**Mus musculus Dhrsx (Polyprenol dehydrogenase)**

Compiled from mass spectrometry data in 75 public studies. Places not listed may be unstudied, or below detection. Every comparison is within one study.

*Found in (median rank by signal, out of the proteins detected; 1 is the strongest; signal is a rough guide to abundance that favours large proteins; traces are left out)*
  C2C12 myotubes — rank 2400 of 5300 (2 studies, 2000 to 2800)
  gonadal white adipocytes — rank 3000 of 7600 (1 study)
  epididymal white adipose tissue — rank 2700 of 5300 (2 studies, 2500 to 2800)
  LM3 cells — rank 2900 of 5800 (1 study)
  RAW264.7 cells — rank 2900 of 5500 (2 studies, 2200 to 3600)
  Neuro-2a cells — rank 3500 of 7200 (2 studies, 3400 to 3500)
  subcutaneous adipose tissue — rank 3900 of 8700 (1 study)
  visceral adipose tissue — rank 4000 of 8700 (1 study)
  liver — rank 3400 of 6300 (26 studies, middle half 2800 to 4300)
  bone marrow-derived macrophages — rank 3000 of 4900 (2 studies, 2400 to 3600)
  C2C12 cells — rank 3700 of 7200 (1 study)
  cultured microglia — rank 3800 of 7000 (1 study)
  brown adipose tissue — rank 3800 of 6600 (2 studies, 3400 to 4300)
  bone marrow inflammatory monocytes — rank 4000 of 6700 (1 study)
  small intestine — rank 3500 of 5200 (1 study)
  J774A.1 cells — rank 3900 of 5900 (1 study)
  IMG microglial cells — rank 4600 of 8100 (1 study)
  N9 microglia — rank 4100 of 6300 (1 study)
  embryonic fibroblasts — rank 4700 of 7500 (4 studies, 4000 to 5500)
  NSC-34 cells — rank 4400 of 6300 (1 study)
  cortical astrocytes — rank 4500 of 6500 (1 study)
  NIH-3T3 cells — rank 4600 of 6800 (1 study)
  spinal cord macrophages — rank 5200 of 8400 (1 study)
  brain endothelial cells — rank 4800 of 7200 (1 study)
  glomeruli — rank 5600 of 9700 (1 study)
  testis — rank 5500 of 8900 (2 studies, 3600 to 7400)
  microglia — rank 5200 of 7400 (1 study)
  kidney glomerulus — rank 5700 of 8800 (1 study)
  colon — rank 5900 of 8700 (2 studies, 5000 to 6800)
  kidney — rank 6800 of 11000 (1 study)

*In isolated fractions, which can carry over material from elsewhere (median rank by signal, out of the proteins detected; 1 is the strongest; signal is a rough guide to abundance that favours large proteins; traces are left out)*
  bone marrow, membranes — rank 2300 of 8500 (1 study)

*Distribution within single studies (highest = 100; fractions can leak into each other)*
  cultured microglia 100, BV-2 cells 18, microglia 4
  small intestine 100, liver 44, gonadal adipose tissue 30, subcutaneous white adipose tissue 29, down to heart 18

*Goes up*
  obese vs lean mice, ultracentrifugation-isolated AdEVs, in adipocyte-derived extracellular vesicles from epididymal white adipose tissue of male C57BL/6J mice, isolated by ultracentrifugation: 2.4× (n=4)
  activated vs naive, in primary B cells from mouse lymph nodes: 4.8× (n=3)
  LPS and IL-4 (24 h) vs naive, in CD19+ B cells sorted from lymph nodes of adult C57BL/6 mice: 5.5× (n=3)
  anti-CD40 (40 h) vs naive, in B cells purified from lymph nodes of adult C57BL/6 mice: 3× (n=3)
  anti-CD40 + IL-4 (40 h) vs naive, in B cells purified from lymph nodes of adult C57BL/6 mice: 3.8× (n=3)
  anti-IgM (40 h) vs naive, in B cells purified from lymph nodes of adult C57BL/6 mice: 7× (n=3)
  anti-IgM + anti-CD40 (40 h) vs naive, in B cells purified from lymph nodes of adult C57BL/6 mice: 6.6× (n=3); this study has 2 more such comparisons
  Compound 27 Elovl1 inhibitor (7 days) vs vehicle, in membrane fraction of bone marrow cells from INR leukemic mice co-cultured with bone marrow endothelial cells: 1.7× (n=3)
  CD3/CD28 activation for 24 h vs non-stimulated, empty vector, in primary CD4+ T cells from mice transduced with an empty vector: 1.7× (n=4)
  CD3/CD28 activation for 48 h vs non-stimulated, empty vector, in primary CD4+ T cells from mice transduced with an empty vector: 2.3× (n=4)
  CD3/CD28 stimulation for 48 h vs not stimulated, Foxk1 knockout, in CD8+ T cells from wild-type mice: 2.1× (n=4)
  Elp3 knockout vs control, both with 50 nM rapamycin, in mouse EPP2 pancreatic cancer cells with doxycycline-induced Cas9: 1.6× (n=5)
  6-AN/Cys@ZIF-8 (24 h) vs untreated, in mouse Hepa1-6 hepatoma cells: 1.7× (n=4)
  SEKI melanoma xenograft cachexia vs tumour-free controls, males, in liver of BALB/c nude mice: 1.3× (n=2)
  high-fat diet vs low-fat diet, in liver of mice: 1.5× (n=5)
  high-fat diet vs normal chow diet, in liver of mice: 1.6× (n=8)
  APP NL-G-F knock-in vs wild type, 12 months old, in CD11b-positive microglia isolated from cerebrum of mice: 2× (n=3)
  rd10 (vehicle-treated) vs normal C57BL/6J, in neural retina of mice at postnatal day 18: 2.5× (n=4)
  beta-cell Vps41 knockout vs floxed control, in pancreatic islets of female mice: 3.3× (n=3)
  zygotene vs leptotene spermatocytes, in sorted male germ cells from mouse testis: 4.4× (n=3)

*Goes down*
  Usp30 knockout vs wild type, IL-2 maintained, in in vitro activated cytotoxic T lymphocytes from mouse, maintained in IL-2: 1.5× (n=4)
  Usp30 knockout vs wild type, both restimulated with anti-CD3 for 4.5 h, in in vitro activated cytotoxic T lymphocytes from mouse, maintained in IL-2: 1.5× (n=4)
  Alpk3 W1538X mutant (control AAV9) vs wild type, in hearts of adult C57BL/6J mice: 2.7× (n=5)
  4 weeks vs 1 week of age, in liver of C57BL/6J mice: 2.1× (n=10)
  postnatal day 5 vs day 2, in oocytes isolated from mouse ovaries: 2.6× (n=6)
  Pkp2 conditional knockout vs control, in right ventricle of mice: 1.4× (n=5)

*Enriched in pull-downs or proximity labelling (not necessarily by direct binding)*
  APEX2-CDK3 proximity labeling vs control AAV, in biotin-phenol proximity-labeled streptavidin pull-downs from AAV-infected primary mouse cortical neurons: quantified only in APEX2-CDK3 (n=3)